Title: Cavia porcellus PCBP2 – Uncharacterized protein [H0UV47]

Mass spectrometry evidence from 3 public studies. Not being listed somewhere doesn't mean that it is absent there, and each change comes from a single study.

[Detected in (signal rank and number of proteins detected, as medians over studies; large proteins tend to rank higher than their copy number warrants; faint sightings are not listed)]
cochlea | #440 of 1300 (1 study)
sclera | #1500 of 6100 (1 study)
retina | #2000 of 6600 (1 study)
choroid | #2800 of 6700 (1 study)

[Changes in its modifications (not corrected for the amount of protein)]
S189 phosphorylation (XP_023423509.1): left ventricle free wall of guinea pig hearts; aortic constriction plus isoproterenol heart failure vs sham control: 1.4-fold lower (n=4)